Title: Lysosomal dipeptide transporter MFSD1 (MFSD1), Homo sapiens

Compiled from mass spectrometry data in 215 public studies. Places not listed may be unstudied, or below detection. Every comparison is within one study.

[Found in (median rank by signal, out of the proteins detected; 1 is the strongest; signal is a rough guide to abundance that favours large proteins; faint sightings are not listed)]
- microglia [rank 1200 of 7200 (1 study)]
- HFF-1 cells [rank 1200 of 6500 (2 studies, 120 to 2300)]
- hepatic stellate cells [rank 1200 of 6400 (1 study)]
- IMR-90 cells [rank 1600 of 7500 (1 study)]
- cholangiocytes [rank 1800 of 7500 (1 study)]
- iPSC-derived astrocytes [rank 1700 of 6900 (2 studies, 1600 to 1800)]
- blood [rank 1300 of 3400 (1 study)]
- thoracic aorta [rank 2000 of 6800 (1 study)]
- macrophages [rank 1500 of 3600 (2 studies, 860 to 2100)]
- MFM223 and MDA-MB-231 cells [rank 2100 of 6900 (1 study)]
- 3D bone model [rank 1500 of 3300 (1 study)]
- iPSC-derived macrophages [rank 2100 of 6100 (2 studies, 1900 to 2200)]
- occipital artery [rank 1700 of 4200 (1 study)]
- lung tumor [rank 2300 of 6800 (2 studies, 1800 to 2800)]
- iPSC-derived microglia [rank 2100 of 5000 (2 studies, 940 to 3300)]
- coronary artery smooth muscle cells [rank 1800 of 3400 (1 study)]
- hepatocyte-like cells [rank 1700 of 3300 (1 study)]
- liver sinusoidal endothelial cells [rank 2600 of 6800 (1 study)]
- KM12SM cells [rank 2600 of 6700 (1 study)]
- melanoma [rank 2800 of 7300 (3 studies, 2200 to 5100)]
- H441 cells [rank 2400 of 5500 (2 studies, 1000 to 3800)]
- THP-1 macrophages [rank 2400 of 5500 (3 studies, 1400 to 2800)]
- Flp-In T-REx 293 cells [rank 3000 of 8300 (1 study)]
- adrenal gland [rank 2800 of 6900 (2 studies, 2300 to 3300)]
- glioblastoma [rank 3100 of 8300 (2 studies, 2800 to 3400)]
- EA.hy926 cells [rank 3000 of 7900 (2 studies, 2200 to 3900)]
- proximal tubular epithelial cells [rank 2800 of 6400 (1 study)]
- temporal artery [rank 2300 of 4200 (1 study)]
- intermediate monocytes [rank 2300 of 4100 (1 study)]
- MV4-11 cells [rank 2900 of 6700 (3 studies, 2500 to 6000)]
- cardiac endothelial cells [rank 3300 of 8400 (1 study)]
- blood platelets [rank 2000 of 3000 (2 studies, 1100 to 2800)]
- PSN1 cells [rank 3500 of 8900 (1 study)]
- KM12C cells [rank 3000 of 6800 (1 study)]
- monocyte-derived macrophages [rank 2800 of 5700 (4 studies, 1900 to 3300)]
- SaOS-2 cells [rank 2700 of 5400 (2 studies, 1700 to 3800)]
- liver endothelial cells [rank 3400 of 8400 (1 study)]
- lung endothelial cells [rank 3500 of 8500 (1 study)]
- kidney endothelial cells [rank 3500 of 8500 (1 study)]
- THP-1 cells [rank 3000 of 6100 (4 studies, 1900 to 3900)]
- astrocytes [rank 2600 of 4800 (2 studies, 1700 to 3600)]
- HT-1080 cells [rank 3500 of 8500 (2 studies, 3500 to 3600)]
- blood outgrowth endothelial cells [rank 3500 of 8300 (1 study)]
- gingival fibroblasts (Homo sapiens with Human alphaherpesvirus 1) [rank 2800 of 5200 (1 study)]
- skeletal muscle myotubes [rank 2300 of 3600 (1 study)]
- HL-60 cells [rank 2900 of 5500 (2 studies, 2800 to 3000)]
- Mono-Mac-6 cells [rank 3000 of 6000 (1 study)]
- HUVEC [rank 3700 of 8900 (2 studies, 3200 to 4100)]
- SW480 cells [rank 3300 of 6700 (2 studies, 3200 to 3300)]
- U2OS cells [rank 3600 of 7600 (3 studies, 3400 to 4200)]
- AML cells [rank 3300 of 6300 (2 studies, 2500 to 4000)]
- brain endothelial cells [rank 3800 of 8500 (1 study)]
- aortic endothelial cells [rank 3800 of 8600 (1 study)]
- leukemic stem/progenitor cells [rank 3700 of 7800 (1 study)]
- A549 cells (Homo sapiens with Influenza B virus) [rank 3100 of 5300 (1 study)]
- umbilical vein endothelial cells [rank 3200 of 5600 (2 studies, 2800 to 3600)]
- dermal fibroblasts [rank 3200 of 5700 (6 studies, 1200 to 3900)]
- MCF10A cells [rank 3900 of 8300 (2 studies, 3100 to 4700)]
- OCI-AML2 cells [rank 3100 of 5200 (2 studies, 2400 to 3700)]
- MM1 cells [rank 3400 of 6400 (2 studies, 3100 to 3700)]
- skin [rank 3100 of 5400 (1 study)]
- SK-MEL-28 cells [rank 4500 of 11000 (1 study)]
- blood neutrophils [rank 2900 of 4300 (4 studies, 2600 to 3400)]
- HEK293T cells [rank 4100 of 8500 (6 studies, 3200 to 5100)]
- Kasumi-1 cells [rank 3200 of 5200 (2 studies, 2800 to 3600)]
- placenta barrier model [rank 3700 of 7000 (1 study)]
- peripheral blood AML blasts [rank 3400 of 5500 (1 study)]
- MM6 cells [rank 3500 of 5900 (1 study)]
- HMy2.C1R cells [rank 4000 of 7700 (1 study)]
- A375 cells [rank 4100 of 8000 (3 studies, 3600 to 5400)]
- SK-MEL-2 cells [rank 3700 of 6600 (1 study)]
- SW620 cells [rank 3800 of 6800 (1 study)]
- cultured cancer cells [rank 4200 of 8300 (1 study)]
- osteoblasts [rank 3900 of 7100 (1 study)]
- H1299 cells [rank 4000 of 7500 (2 studies, 3100 to 5000)]
- fibroblasts [rank 4100 of 7600 (1 study)]
- SH-SY5Y cells [rank 4300 of 8400 (3 studies, 2700 to 5900)]
- PL-21 cells [rank 3600 of 5700 (1 study)]
- BLM cells [rank 4200 of 7700 (1 study)]
- valve interstitial cells [rank 4100 of 7600 (1 study)]
- SW1463 cells [rank 4400 of 8600 (1 study)]
- endothelial colony forming cells [rank 4400 of 8300 (1 study)]
- MDA-MB-231 cells [rank 4300 of 7800 (6 studies, 3100 to 5900)]
- PLB-985 cells [rank 3700 of 5900 (1 study)]
- BT-549 cells [rank 4100 of 7000 (1 study)]
- peripheral blood leukemia cells [rank 3700 of 5600 (3 studies, 3700 to 3800)]
- CaOV3 cells [rank 3500 of 5000 (1 study)]
- K562 cells [rank 4100 of 7200 (8 studies, middle half 3600 to 4600)]
- A549 cells [rank 4300 of 7700 (6 studies, 3400 to 5700)]
- CD4+ CAR-T cells [rank 3500 of 5100 (1 study)]
- soleus muscle [rank 3800 of 5800 (1 study)]
- MelJuSo cells [rank 4100 of 6700 (1 study)]
- U937 cells [rank 3800 of 5800 (2 studies, 2900 to 4800)]
- Caco-2 cells [rank 3600 of 5200 (1 study)]
- CD4+ T cells [rank 4400 of 7700 (1 study)]
- OE33 cells [rank 3700 of 5500 (1 study)]
- EBC-1 cells [rank 4300 of 7100 (1 study)]
- left ventricle [rank 4200 of 6700 (2 studies, 4100 to 4200)]
- liver metastasis [rank 4300 of 7000 (1 study)]
- pleura [rank 3800 of 5500 (1 study)]
- astrocytes (Homo sapiens with Human immunodeficiency virus 1 with Severe acute respiratory syndrome coronavirus 2) [rank 3800 of 5600 (1 study)]
- bone marrow mesenchymal stem cells [rank 4300 of 7100 (1 study)]
- HEK293 cells [rank 4500 of 7500 (7 studies, 3200 to 5700)]
- LPS141 cells [rank 4700 of 8200 (1 study)]
- astrocytes (Homo sapiens with Severe acute respiratory syndrome coronavirus 2) [rank 3900 of 5600 (1 study)]
- WM239A cells [rank 4400 of 7200 (1 study)]
- Hs 578T cells [rank 4000 of 5800 (1 study)]
- jejunal enteroids [rank 4300 of 6700 (1 study)]
- patient-derived tumoroids [rank 4300 of 6600 (1 study)]
- breast [rank 4500 of 7300 (1 study)]
- BE(2)-C cells [rank 4600 of 7400 (1 study)]
- A431 cells [rank 4800 of 8000 (2 studies, 4600 to 5000)]
- mobilized peripheral blood CD34+ cells [rank 4900 of 8300 (1 study)]
- T-REx-293 cells [rank 5100 of 8900 (1 study)]
- MEG-01 cells [rank 4600 of 7300 (2 studies, 4300 to 5000)]
- SK-MEL-147 cells [rank 4900 of 8000 (1 study)]
- TT cells [rank 4900 of 8100 (1 study)]
- PC-3 cells [rank 4700 of 7500 (3 studies, 4000 to 5100)]
- BT-20 cells [rank 5000 of 8100 (1 study)]
- NCI-H2030 cells [rank 4900 of 7900 (1 study)]
- NCI-H1975 cells [rank 5000 of 7900 (1 study)]
- 22Rv1 cells [rank 4600 of 6700 (3 studies, 3600 to 4800)]
- Jurkat cells [rank 5400 of 8800 (2 studies, 4700 to 6000)]
- HepG2 cells [rank 5300 of 7800 (5 studies, 2300 to 5400)]
- 1321N1 cells [rank 6200 of 11000 (1 study)]
- COR-L24 cells [rank 5600 of 8500 (1 study)]
- kidney tubular epithelial cells [rank 5800 of 9200 (1 study)]
- prostate cancer cells [rank 6200 of 9600 (1 study)]
- trophectoderm-like cells [rank 5900 of 8600 (1 study)]
- LS180 cells [rank 7100 of 11000 (1 study)]
- iPSC-derived cardiomyocytes [rank 7200 of 11000 (1 study)]
- Merkel cell carcinoma xenograft tumor (Homo sapiens with Mus musculus) [rank 7400 of 11000 (1 study)]

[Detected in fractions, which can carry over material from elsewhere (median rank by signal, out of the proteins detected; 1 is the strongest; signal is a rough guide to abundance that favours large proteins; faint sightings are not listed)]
- A549 cells, late endosomes (Homo sapiens with Influenza A virus) [rank 120 of 7200 (1 study)]
- HEK293T cells, lysosomes [rank 100 of 2700 (1 study)]
- IMR-90 cells, soluble fraction [rank 210 of 7100 (1 study)]
- A549 cells, early endosomes (Homo sapiens with Influenza A virus) [rank 520 of 7400 (1 study)]
- MDA-MB-231 cells, nucleus [rank 470 of 4600 (1 study)]
- ARPE-19 cells, late endosomes [rank 490 of 2400 (1 study)]
- blood plasma, extracellular vesicles [rank 660 of 2700 (2 studies, 510 to 800)]
- NLF cells, plasma membrane [rank 1000 of 4300 (1 study)]
- SK-N-AS cells, plasma membrane [rank 1100 of 4400 (1 study)]
- SH-SY5Y cells, plasma membrane [rank 1300 of 4600 (1 study)]
- SK-N-BE(2)-C cells, plasma membrane [rank 1500 of 4900 (1 study)]
- engineered vascular tissue, soluble extract [rank 2000 of 8100 (1 study)]
- engineered vascular tissue, ECM-enriched extract (guanidine) [rank 2200 of 7800 (1 study)]

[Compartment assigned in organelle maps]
- Golgi apparatus, including endosome and lysosome [HCC827 cells, MCF7 cells, NCI-H322 cells, U251 cells]
- plasma membrane (UniProt gives lysosome) [MRC-5 cells, liver]
- lysosome [HFFF2 cells, HEK293 cells]

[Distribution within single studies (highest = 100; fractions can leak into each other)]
- pleura cancer cell lines 100, skin cancer cell lines 93, biliary tract cancer cell lines 84, kidney cancer cell lines 83, down to soft tissue cancer cell lines 27
- BT-549 cells 100, HCC70 cells 92, HCC1569 cells 69, HCC1937 cells 55, down to HCC1187 cells 33
- hepatic stellate cells 100, Kupffer cells 50, liver sinusoidal endothelial cells 24, hepatocytes 6
- HL-60 cells 100, Mono-Mac-6 cells 99, MM1 cells 99, MM6 cells 70, down to KG-1 cells 20
- SK-MEL-3 cells 100, G-361 cells 69, SK-MEL-1 cells 62, RPMI-7951 cells 44, down to SH-4 cells 35
- COG-LL-394h cells 100, NALL-1 cells 80, TALL-104 cells 73, COG-LL-355h cells 66, down to MOLT-14 cells 24
- SK-N-AS cells 100, CAL-33 cells 67, HEK293T cells 63, Jurkat cells 37
- stromal vascular fraction 100, white adipose tissue 70, adipocytes 39
- GIN31 cells membranes 100, GIN8 cells membranes 51, astrocytes membranes 41, GIN28 cells membranes 19
- NOMO-1 cells 100, MOLM-16 cells 70, K562 cells 32
- fractions of MDA-MB-231 cells: small extracellular vesicles 100, blebbisomes 55, motile vesicles 26, large extracellular vesicles 25

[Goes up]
- human 22Rv1 prostate cancer cells vs human RWPE-1 benign prostate epithelial cells; 22Rv1 prostate cancer cells vs benign RWPE-1 cells, both in MEM: 1.9× (n=3)
- human BT-549 breast cancer cells vs human MCF-10A breast epithelial cells; BT-549 triple-negative breast cancer cells vs non-tumorigenic MCF-10A cells: 2.9× (n=9)
- normal human dermal fibroblasts cultured in vitro; conversion into adipocyte-like cells vs non-converted fibroblasts: 1.9× (n=6)
- human HCC827 lung adenocarcinoma cells; gefitinib-resistant HCC827/GR vs parental HCC827: 1.9× (n=3)
- human HEK293 cells; SDHA knockout vs control: 2× (n=3)
- human HMC3 microglial cells; Torin2 (24 h) vs DMSO: 2.2× (n=3)
- human Huh7 hepatoma cells; 10 mM FAC with copper vs untreated: 1.5× (n=4)
- human iPSC-derived endothelial cells vs human induced pluripotent stem cells; iPSC-derived endothelial cells (day 21) vs undifferentiated iPSCs: 3.6× (n=3)
- human induced pluripotent stem cells differentiated into keratinocytes in culture; day 17 of differentiation vs day 0: 2.7× (n=5)
- human Ff-I01 iPSCs differentiated into hepatocyte-like cells in 2D culture; day 7 of differentiation vs day 0 iPSCs: 2× (n=3)
- human Ff-I01 iPSCs differentiated into hepatocyte-like cells in 2D culture; day 9 of differentiation vs day 0 iPSCs: 2× (n=3)
- human Ff-I01 iPSCs differentiated into hepatocyte-like cells in 2D culture; day 11 of differentiation vs day 0 iPSCs: 2.3× (n=3)
- human Ff-I01 iPSCs differentiated into hepatocyte-like cells in 2D culture; day 13 of differentiation vs day 0 iPSCs: 3.1× (n=3); this study has 2 more such comparisons
- human JMSU1 bladder cancer cells; erdafitinib-resistant vs parental: 1.9× (n=3)
- lysosomes isolated by Lyso-IP from human K562 CRISPRi cells (total lysosomal extract); MYLIP knockdown vs non-targeting control: 1.7× (n=3)
- human LNCaP prostate cancer cells vs human RWPE-1 benign prostate epithelial cells; LNCaP prostate cancer cells vs benign RWPE-1 cells, both in MEM: 1.7× (n=3)
- human LNCaP cells; compound T (48 h) vs DMSO: 2.2× (n=3)
- membrane proteins from human lung adenocarcinoma cell lines; CL1-5 cell line vs CL1-0 cell line: quantified only in CL1-5 (n=3)
- human MDA-MB-231 breast cancer cells; palbociclib (7 days) vs DMSO, in serum-containing medium: 2× (n=2)
- human MDA-MB-231 breast cancer cells; palbociclib (7 days) vs DMSO, serum-free medium for the last 24 h: 2× (n=3)
- human MDA-MB-231 triple-negative breast cancer cells; radioresistant vs parental (radiosensitive): 1.9× (n=3)
- human PC3 prostate cancer cells vs human RWPE-1 benign prostate epithelial cells; PC3 prostate cancer cells vs benign RWPE-1 cells, both in MEM: 2.3× (n=3)
- human RPE1 cells arrested in G1 with palbociclib; palbociclib 6 days vs 2 days: 1.5× (n=3)
- in vitro differentiated human SGBS adipocytes; 10 µM TBBPA vs DMSO (8 days): 1.7× (n=4)
- human SH-SY5Y neuroblastoma cells; differentiation for 10 days vs undifferentiated, wild type: 3.9× (n=3)
- small extracellular vesicles from human triple-negative breast cancer cells; chloroquine vs untreated: 1.3× (n=3)
- human UM-Chor1 chordoma cells expressing Cas9; TBXT-inhibiting DARPin D4 vs control DARPin E3_5, both with non-targeting sgRNA: 1.6× (n=3)

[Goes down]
- human A549 cells; influenza A virus infection (18 h) vs mock: 1.9× (n=3)
- large extracellular vesicles isolated from blood plasma of healthy adults; 7 days storage vs immediate processing, citrate tube: quantified only in Citrate 0 d (n=3)
- cultured human cancer cells; IMT1 (24 h) vs untreated: 2.5× (n=5)
- immature hepatocytes (day 16 of differentiation) derived from human embryonic stem cells; HNF4A DNA-binding domain deletion vs wild type, at day 16: 2× (n=4)
- human HL-60 clone 15 cells; sodium butyrate (0.5 mM, 5 days) vs undifferentiated: 1.8× (n=4)
- human HL-60 clone 15 cells; sodium butyrate plus IL-5 (5 days) vs undifferentiated: 2× (n=4)
- human induced pluripotent stem cells 201B7 vs human dermal fibroblasts HDF1388 in culture; iPSC 201B7 vs parental dermal fibroblasts: 4.5× (n=3)
- human Jurkat T cells; activation for 6 h vs unstimulated: 1.9× (n=3)
- human Jurkat T cells; activation for 18 h vs unstimulated: 1.9× (n=3)
- lysosomes isolated by Lyso-IP from human K562 CRISPRi cells (total lysosomal extract); ATP6V1E1 knockdown vs non-targeting control: 1.6× (n=3)
- human MOLM-14 acute myeloid leukemia cells; 100 nM crenolanib vs DMSO control: 1.6× (n=3)
- human NCI-H1944 lung adenocarcinoma cells; IFN-γ (48 h) vs no IFN-γ, both with negative control siRNA: 1.7× (n=3)
- human PSN1 pancreatic cancer cells; JNJ-64619178 plus indisulam (96 h) vs DMSO: 2× (n=8)
- human U1 promonocytic cells latently infected with HIV-1; DON vs untreated: 1.4× (n=3)
- human U1 promonocytic cells latently infected with HIV-1; DON plus prostratin vs untreated: 1.5× (n=3)
- human U937 promonocytic cells; prostratin vs untreated: 1.7× (n=3)
- human U937 promonocytic cells; DON vs untreated: 1.5× (n=3)
- human U937 promonocytic cells; DON plus prostratin vs untreated: 1.8× (n=3)

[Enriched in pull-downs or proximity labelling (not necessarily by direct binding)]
- streptavidin pull-downs of APEX2-biotinylated proteins from human HEK293T cells; lysosomal APEX2 (LAMP1) vs cytosolic APEX2 (NES): 5.3× (n=3)
- probe-labelled protein enrichments from human HEK293T cells; N3pSof probe (100 µM) vs DMSO: 2.2× (n=4)
- anti-Cav-1 pull-downs from human XG-21 myeloma cells vs anti-IgG isotype control pull-downs from human XG-21 myeloma cells; Cav-1 pull-down vs IgG isotype control pull-down: quantified only in Cav-1 IP (n=5)

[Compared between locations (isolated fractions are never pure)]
- Homo sapiens A549 cells; late vs early endosomes, infected without amphotericin B: 6.4× higher (n=3)
- Homo sapiens; primary adipocytes vs stromal vascular fraction: 2.5× lower (n=7)
- Homo sapiens CD4+ T cells; membrane/organelle fraction vs cytosol, resting cells: 3× higher (n=3)
- Homo sapiens foreskin fibroblasts; nuclear vs cytoplasmic fraction, mock-infected: 1.7× lower (n=3)
- Homo sapiens plasma membrane; HBMEC/ciB vs hCMEC/D3 plasma membrane: 1.7× lower (n=3)
- Homo sapiens; hepatic stellate cells vs hepatocytes: 15× higher (n=3)
- Homo sapiens; liver sinusoidal endothelial cells vs hepatocytes: 3.3× higher (n=3)
- extracellular vesicles from human MDA-MB-231 breast cancer cells; MoVes vs small EVs: 3.5× lower (n=3)

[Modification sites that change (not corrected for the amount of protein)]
- K255 ubiquitination (GlyGly-Lys) (Q9H3U5): human A549-ACE2 cells; SARS-CoV-2 infection (24 h) vs mock: 1.9× higher (n=4)
- K460 ubiquitination (GlyGly-Lys) (Q9H3U5): human A549-ACE2 cells; SARS-CoV-2 infection (24 h) vs mock: 1.8× higher (n=4)